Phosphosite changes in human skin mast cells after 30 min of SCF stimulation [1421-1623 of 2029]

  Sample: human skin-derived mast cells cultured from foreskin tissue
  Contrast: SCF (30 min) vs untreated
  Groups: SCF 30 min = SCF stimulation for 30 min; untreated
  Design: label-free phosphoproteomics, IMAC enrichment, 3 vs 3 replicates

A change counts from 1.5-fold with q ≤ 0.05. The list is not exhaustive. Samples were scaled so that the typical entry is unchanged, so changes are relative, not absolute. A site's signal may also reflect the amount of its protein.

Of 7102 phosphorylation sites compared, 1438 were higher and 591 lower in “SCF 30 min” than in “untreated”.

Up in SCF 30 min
  DENND4C S1325 – DENN domain-containing protein 4C [Q5VZ89]	3.1-fold
  PI4KB S258 – Phosphatidylinositol 4-kinase beta [Q9UBF8]	3.1-fold
  MAPK1IP1L S15 – MAPK-interacting and spindle-stabilizing protein-like [Q8NDC0]	3.1-fold
  SPAG9 S203 – C-Jun-amino-terminal kinase-interacting protein 4 [O60271]	3.1-fold
  ZNF576 S23 – Zinc finger protein 576 [Q9H609]	3.1-fold
  TCF12 S559 – Transcription factor 12 [Q99081]	3.1-fold
  MAP2K4 S394 – Dual specificity mitogen-activated protein kinase kinase 4 [P45985]	3.1-fold
  ARK2N S66 – Protein ARK2N [Q96B23]	3.1-fold
  NUP107 S86 – Nuclear pore complex protein Nup107 [P57740]	3.1-fold
  MSN S429 – Moesin [P26038]	3.1-fold
  ZNF777 S47 – Zinc finger protein 777 [Q9ULD5]	3.1-fold
  ZBTB4 S706 – Zinc finger and BTB domain-containing protein 4 [Q9P1Z0]	3.1-fold
  TNIK S720 – TRAF2 and NCK-interacting protein kinase [Q9UKE5]	3.1-fold
  SRRM2 S2684 – Serine/arginine repetitive matrix protein 2 [Q9UQ35]	3.1-fold
  CHAMP1 S386 – Chromosome alignment-maintaining phosphoprotein 1 [Q96JM3]	3.1-fold
  BLTP1 T3996 – Bridge-like lipid transfer protein family member 1 [Q2LD37]	3.1-fold
  TBC1D10B S661 – TBC1 domain family member 10B [Q4KMP7]	3-fold
  MINDY1 S441 – Ubiquitin carboxyl-terminal hydrolase MINDY-1 [Q8N5J2]	3-fold
  PPP1R18 S224 – Phostensin [Q6NYC8]	3-fold
  DNPH1 S169 – 2'-deoxynucleoside 5'-phosphate N-hydrolase 1 [O43598]	3-fold
  SUGP2 S315 – SURP and G-patch domain-containing protein 2 [Q8IX01]	3-fold
  TXLNA S515 – Alpha-taxilin [P40222]	3-fold
  DKFZp586F0420 S70 – Mitogen-activated protein kinase kinase kinase 7 [Q9UG54]	3-fold
  ZNF516 S116 – Zinc finger protein 516 [Q92618]	3-fold
  TBC1D9B T1239 – TBC1 domain family member 9B [Q66K14]	3-fold
  TXLNA S514 – Alpha-taxilin [P40222]	3-fold
  CCDC6 S244 – Coiled-coil domain-containing protein 6 [Q16204]	3-fold
  SPN T341 – Leukosialin [P16150]	3-fold
  KANK2 S19 – KN motif and ankyrin repeat domain-containing protein 2 [Q63ZY3]	3-fold
  CCDC6 S367 – Coiled-coil domain-containing protein 6 [Q16204]	2.9-fold
  PLCL2 S17 – Inactive phospholipase C-like protein 2 [Q9UPR0]	2.9-fold
  LMNB1 S23 – Lamin-B1 [P20700]	2.9-fold
  AKAP13 S2566 – A-kinase anchor protein 13 [Q12802]	2.9-fold
  RTN4 S107 – Reticulon-4 [Q9NQC3]	2.9-fold
  EPS15 S814 – Epidermal growth factor receptor substrate 15 [P42566]	2.9-fold
  KIT S688 – Mast/stem cell growth factor receptor Kit [P10721]	2.9-fold
  RPS6KB1 S447 – Ribosomal protein S6 kinase beta-1 [P23443]	2.9-fold
  GCSAML Y110 – Germinal center-associated signaling and motility-like protein [Q5JQS6]	2.9-fold
  NIBAN1 S602 – Protein Niban 1 [Q9BZQ8]	2.9-fold
  AHCTF1 S528 – Protein ELYS [Q8WYP5]	2.9-fold
  SCAF11 S1169 – Protein SCAF11 [Q99590]	2.9-fold
  SLC4A1AP S28 – Kanadaptin [Q9BWU0]	2.9-fold
  SLC2A3 S485 – Solute carrier family 2, facilitated glucose transporter member 3 [P11169]	2.9-fold
  ZC3HC1 S354 – Nuclear-interacting partner of ALK [Q86WB0]	2.9-fold
  EEIG1 S373 – Early estrogen-induced gene 1 protein [Q5T9C2]	2.9-fold
  RANBP3 S126 – Ran-binding protein 3 [Q9H6Z4]	2.9-fold
  CLN6 S31 – Ceroid-lipofuscinosis neuronal protein 6 [Q9NWW5]	2.9-fold
  RAVER1 T463 – Ribonucleoprotein PTB-binding 1 [Q8IY67]	2.9-fold
  SCRIB S772 – Protein scribble homolog [A0A0G2JMS7]	2.9-fold
  NCOR2 T946 – Nuclear receptor corepressor 2 [Q9Y618]	2.8-fold
  SHARPIN S165 – Sharpin [Q9H0F6]	2.8-fold
  PTPN11 Y580 – Tyrosine-protein phosphatase non-receptor type 11 [Q06124]	2.8-fold
  ARPC1B S311 – Actin-related protein 2/3 complex subunit 1B [O15143]	2.8-fold
  LTB4R S337 – Leukotriene B4 receptor 1 [Q15722]	2.8-fold
  TMX1 S226 – Thioredoxin-related transmembrane protein 1 [Q9H3N1]	2.8-fold
  SCRIB S754 – Protein scribble homolog [A0A0G2JMS7]	2.8-fold
  PBRM1 S39 – Protein polybromo-1 [Q86U86]	2.8-fold
  SRRM2 S1441 – Serine/arginine repetitive matrix protein 2 [Q9UQ35]	2.8-fold
  HYCC2 S430 – Hyccin 2 [Q8IXS8]	2.8-fold
  SLC44A1 S652 – Choline transporter-like protein 1 [Q8WWI5]	2.8-fold
  NFATC2 S363 – Nuclear factor of activated T-cells, cytoplasmic 2 [Q13469]	2.8-fold
  SETD1B S1240 – Histone-lysine N-methyltransferase [A0A0A0MQV9]	2.8-fold
  AGO4/AGO1 T536 – Protein argonaute-4 [Q9HCK5]	2.8-fold
  BAG3 S377 – BAG family molecular chaperone regulator 3 [O95817]	2.8-fold
  CDCA5 S209 – Sororin [Q96FF9]	2.8-fold
  SYMPK S1175 – Symplekin [Q92797]	2.8-fold
  TP53BP1 T1638 – TP53-binding protein 1 [Q12888]	2.8-fold
  PLEKHA5 S471 – Pleckstrin homology domain-containing family A member 5 [Q9HAU0]	2.8-fold
  VWA5A S673 – von Willebrand factor A domain-containing protein 5A [O00534]	2.8-fold
  SMCR8 S417 – Guanine nucleotide exchange protein SMCR8 [Q8TEV9]	2.8-fold
  USP5 T623 – Ubiquitin carboxyl-terminal hydrolase 5 [P45974]	2.8-fold
  MYO9B T1346 – Unconventional myosin-IXb [Q13459]	2.8-fold
  SGCB S13 – Beta-sarcoglycan [Q16585]	2.8-fold
  SLC44A1 S655 – Choline transporter-like protein 1 [Q8WWI5]	2.8-fold
  ELMSAN1 T704 – ELM2 and SANT domain-containing protein 1 [A0A0A0MSU2]	2.7-fold
  ACIN1 S710 – Apoptotic chromatin condensation inducer in the nucleus [Q9UKV3]	2.7-fold
  VCPIP1 S757 – Deubiquitinating protein VCPIP1 [Q96JH7]	2.7-fold
  RCSD1 S68 – CapZ-interacting protein [Q6JBY9]	2.7-fold
  ZNF609 S467 – Zinc finger protein 609 [O15014]	2.7-fold
  FCHO2 S468 – F-BAR domain only protein 2 [Q0JRZ9]	2.7-fold
  STK10 S20 – Serine/threonine-protein kinase 10 [O94804]	2.7-fold
  MICAL3 S1221 – [F-actin]-monooxygenase MICAL3 [Q7RTP6]	2.7-fold
  STAT3 S727 – Signal transducer and activator of transcription 3 [P40763]	2.7-fold
  SAMD14 S267 – Sterile alpha motif domain-containing protein 14 [Q8IZD0]	2.7-fold
  MATR3 S188 – Matrin-3 [P43243]	2.7-fold
  ANAPC1 T530 – Anaphase-promoting complex subunit 1 [Q9H1A4]	2.7-fold
  ZC3HC1 S394 – Nuclear-interacting partner of ALK [Q86WB0]	2.7-fold
  P2RX1 S388 – P2X purinoceptor 1 [P51575]	2.7-fold
  HECTD4 S1075 – Probable E3 ubiquitin-protein ligase HECTD4 [Q9Y4D8]	2.7-fold
  LRRFIP1 S766 – Leucine-rich repeat flightless-interacting protein 1 [Q32MZ4]	2.7-fold
  TERF2 S365 – Telomeric repeat-binding factor 2 [Q15554]	2.7-fold
  CARMIL1 S968 – F-actin-uncapping protein LRRC16A [Q5VZK9]	2.7-fold
  XRCC1 S266 – DNA repair protein XRCC1 [P18887]	2.7-fold
  RBM33 S849 – RNA-binding protein 33 [Q96EV2]	2.7-fold
  BOD1L1 S1077 – Biorientation of chromosomes in cell division protein 1-like 1 [Q8NFC6]	2.7-fold
  ARHGEF40 S1082 – Rho guanine nucleotide exchange factor 40 [Q8TER5]	2.7-fold
  RPRD1B S166 – Regulation of nuclear pre-mRNA domain-containing protein 1B [Q9NQG5]	2.7-fold
  HOMER3 S159 – Homer protein homolog 3 [Q9NSC5]	2.7-fold
  RASAL3 S72 – RAS protein activator like-3 [Q86YV0]	2.7-fold
  NEK9 S869 – Serine/threonine-protein kinase Nek9 [Q8TD19]	2.7-fold
  MICALL1 S295 – MICAL-like protein 1 [Q8N3F8]	2.7-fold
  BIN2 S245 – Bridging integrator 2 [A0A0A0MT10]	2.7-fold
  PPP6R3 T631 – Serine/threonine-protein phosphatase 6 regulatory subunit 3 [Q5H9R7]	2.7-fold
  BRD7 S621 – Bromodomain-containing protein 7 [Q9NPI1]	2.7-fold
  ALDOA S46 – Fructose-bisphosphate aldolase A [P04075]	2.7-fold
  IRF2BP2 S240 – Interferon regulatory factor 2-binding protein 2 [Q7Z5L9]	2.7-fold
  HNRNPK S89 – Heterogeneous nuclear ribonucleoprotein K [P61978]	2.7-fold

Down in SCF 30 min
  HEXIM2 S76 – Protein HEXIM2 [Q96MH2]	1.7-fold
  POLR2M S667 – DNA-directed RNA polymerase II subunit GRINL1A [H8Y6P7]	1.7-fold
  DENND4A S1589 – C-myc promoter-binding protein [Q7Z401]	1.7-fold
  TERF2IP S179 – Telomeric repeat-binding factor 2-interacting protein 1 [Q9NYB0]	1.7-fold
  SLC35B2 S427 – Adenosine 3'-phospho 5'-phosphosulfate transporter 1 [Q8TB61]	1.7-fold
  ENSA S2 – Alpha-endosulfine [O43768]	1.7-fold
  TRA2A S96 – Transformer-2 protein homolog alpha [Q13595]	1.7-fold
  CAMK2G T388 – Calcium/calmodulin-dependent protein kinase type II subunit gamma [Q13555]	1.7-fold
  APOBR T563 – Apolipoprotein B receptor [A0A4V7I447]	1.7-fold
  NIPBL S280 – Nipped-B-like protein [Q6KC79]	1.7-fold
  MAP7D1 S86 – MAP7 domain-containing protein 1 [Q3KQU3]	1.7-fold
  HNRNPA1 S142 – Heterogeneous nuclear ribonucleoprotein A1 [P09651]	1.7-fold
  PABIR1 S189 – PPP2R1A-PPP2R2A-interacting phosphatase regulator 1 [Q96E09]	1.7-fold
  APIP S87 – Methylthioribulose-1-phosphate dehydratase [Q96GX9]	1.7-fold
  KSR1 T425 – Kinase suppressor of Ras 1 [Q8IVT5]	1.7-fold
  ARHGEF18 S1291 – Rho guanine nucleotide exchange factor 18 [Q6ZSZ5]	1.7-fold
  DENND1C S596 – DENN domain-containing protein 1C [Q8IV53]	1.7-fold
  RNF20 S138 – E3 ubiquitin-protein ligase BRE1A [Q5VTR2]	1.7-fold
  GOLGA4 S71 – Golgin subfamily A member 4 [Q13439]	1.7-fold
  EIF4ENIF1 S345 – Eukaryotic translation initiation factor 4E transporter [Q9NRA8]	1.7-fold
  STAP1 S206 – Signal-transducing adaptor protein 1 [Q9ULZ2]	1.7-fold
  PAK2 S2 – Serine/threonine-protein kinase PAK 2 [Q13177]	1.7-fold
  ATXN2L S335 – Ataxin-2-like protein [Q8WWM7]	1.7-fold
  RALBP1 S11 – RalA-binding protein 1 [Q15311]	1.7-fold
  RBM15B S113 – Putative RNA-binding protein 15B [Q8NDT2]	1.7-fold
  RAPGEF1 S314 – Rap guanine nucleotide exchange factor 1 [Q13905]	1.7-fold
  EEF1D T147 – Elongation factor 1-delta [P29692]	1.7-fold
  SRRM1 S431 – Serine/arginine repetitive matrix protein 1 [Q8IYB3]	1.7-fold
  GATAD2B S334 – Transcriptional repressor p66-beta [Q8WXI9]	1.7-fold
  ZNF516 T930 – Zinc finger protein 516 [Q92618]	1.7-fold
  GMIP S243 – GEM-interacting protein [Q9P107]	1.7-fold
  SLC15A4 S298 – Solute carrier family 15 member 4 [Q8N697]	1.7-fold
  MAP7D1 S742 – MAP7 domain-containing protein 1 [Q3KQU3]	1.6-fold
  KMT2D T1843 – Histone-lysine N-methyltransferase 2D [O14686]	1.6-fold
  CCDC71L T185 – Coiled-coil domain-containing protein 71L [Q8N9Z2]	1.6-fold
  RBM25 S677 – RNA-binding protein 25 [P49756]	1.6-fold
  SRRM1 S452 – Serine/arginine repetitive matrix protein 1 [Q8IYB3]	1.6-fold
  RFX1 S159 – MHC class II regulatory factor RFX1 [P22670]	1.6-fold
  PLEC S4396 – Plectin [Q15149]	1.6-fold
  SP1 S7 – Transcription factor Sp1 [P08047]	1.6-fold
  AHNAK S5731 – Neuroblast differentiation-associated protein AHNAK [Q09666]	1.6-fold
  MAP1A S605 – Microtubule-associated protein 1A [P78559]	1.6-fold
  MON1A S128 – Vacuolar fusion protein MON1 homolog A [Q86VX9]	1.6-fold
  HDAC2 S394 – Histone deacetylase 2 [Q92769]	1.6-fold
  SRRM1 S429 – Serine/arginine repetitive matrix protein 1 [Q8IYB3]	1.6-fold
  C16orf54 T116 – Transmembrane protein C16orf54 [Q6UWD8]	1.6-fold
  MTA1 S576 – Metastasis-associated protein MTA1 [Q13330]	1.6-fold
  IRF2BPL S215 – Probable E3 ubiquitin-protein ligase IRF2BPL [Q9H1B7]	1.6-fold
  EEF2K S445 – Eukaryotic elongation factor 2 kinase [O00418]	1.6-fold
  PIK3R6 S358 – Phosphoinositide 3-kinase regulatory subunit 6 [Q5UE93]	1.6-fold
  IRF2BP1 S384 – Interferon regulatory factor 2-binding protein 1 [Q8IU81]	1.6-fold
  SIPA1L3 S401 – Signal-induced proliferation-associated 1-like protein 3 [O60292]	1.6-fold
  CEP85L S731 – Centrosomal protein of 85 kDa-like [Q5SZL2]	1.6-fold
  OTUD4 S1023 – OTU domain-containing protein 4 [Q01804]	1.6-fold
  PUM2 S182 – Pumilio homolog 2 [Q8TB72]	1.6-fold
  TANC1 S207 – Protein TANC1 [Q9C0D5]	1.6-fold
  BIRC6 S3937 – Dual E2 ubiquitin-conjugating enzyme/E3 ubiquitin-protein ligase BIRC6 [Q9NR09]	1.6-fold
  MTDH S568 – Protein LYRIC [Q86UE4]	1.6-fold
  LYST S2149 – Lysosomal-trafficking regulator [Q99698]	1.6-fold
  HNRNPA1 S6 – Heterogeneous nuclear ribonucleoprotein A1 [P09651]	1.6-fold
  SEC24B S1224 – Protein transport protein Sec24B [O95487]	1.6-fold
  FKBP15 S1164 – FK506-binding protein 15 [Q5T1M5]	1.6-fold
  EPRS1 S882 – Bifunctional glutamate/proline--tRNA ligase [P07814]	1.6-fold
  SIRT1 S27 – NAD-dependent protein deacetylase sirtuin-1 [Q96EB6]	1.6-fold
  PDLIM5 S111 – PDZ and LIM domain protein 5 [Q96HC4]	1.6-fold
  PRUNE1 S321 – Exopolyphosphatase PRUNE1 [Q86TP1]	1.6-fold
  FGD3 T9 – FYVE, RhoGEF and PH domain-containing protein 3 [Q5JSP0]	1.6-fold
  SP100 S157 – Nuclear autoantigen Sp-100 [P23497]	1.6-fold
  USP39 S82 – Ubiquitin carboxyl-terminal hydrolase 39 [Q53GS9]	1.6-fold
  RNF123 S675 – E3 ubiquitin-protein ligase RNF123 [Q5XPI4]	1.6-fold
  FCER1G T78 – High affinity immunoglobulin epsilon receptor subunit gamma [P30273]	1.6-fold
  AMPD2 S114 – AMP deaminase 2 [Q01433]	1.6-fold
  HJURP S412 – Holliday junction recognition protein [Q8NCD3]	1.6-fold
  TP53BP1 T922 – TP53-binding protein 1 [Q12888]	1.6-fold
  LIG1 S51 – DNA ligase 1 [P18858]	1.6-fold
  RXFP1 Y382 – Relaxin receptor 1 [Q9HBX9]	1.6-fold
  FOXK1 S420 – Forkhead box protein K1 [P85037]	1.6-fold
  SUPT5H T1034 – Transcription elongation factor SPT5 [O00267]	1.6-fold
  SRRM1 S738 – Serine/arginine repetitive matrix protein 1 [Q8IYB3]	1.6-fold
  SH2D4B Y358 and/or T359 and/or S361 – SH2 domain-containing protein 4B [Q5SQS7]	1.6-fold
  LMNA S533 – Prelamin-A/C [P02545]	1.6-fold
  EHD1 S355 – EH domain-containing protein 1 [Q9H4M9]	1.5-fold
  RGS14 S203 – Regulator of G-protein signaling 14 [O43566]	1.5-fold
  SORT1 S825 – Sortilin [Q99523]	1.5-fold
  SON S283 – Protein SON [P18583]	1.5-fold
  G6PD T402 – Glucose-6-phosphate 1-dehydrogenase [P11413]	1.5-fold
  CDK12 S1083 – Cyclin-dependent kinase 12 [Q9NYV4]	1.5-fold
  ZNF318 S1037 – Zinc finger protein 318 [Q5VUA4]	1.5-fold
  CEP131 S381 – Centrosomal protein of 131 kDa [Q9UPN4]	1.5-fold
  DOCK10 T1440 – Dedicator of cytokinesis protein 10 [Q96BY6]	1.5-fold
  RAB44 S115 – Ras-related protein Rab-44 [Q7Z6P3]	1.5-fold
  SRRM1 S560 – Serine/arginine repetitive matrix protein 1 [Q8IYB3]	1.5-fold
  SRRM2 S1916 – Serine/arginine repetitive matrix protein 2 [Q9UQ35]	1.5-fold
  PDS5A S1305 – Sister chromatid cohesion protein PDS5 homolog A [Q29RF7]	1.5-fold
  CAMK2G T287 – Calcium/calmodulin-dependent protein kinase type II subunit gamma [Q13555]	1.5-fold
  ZC3H13 T317 – Zinc finger CCCH domain-containing protein 13 [Q5T200]	1.5-fold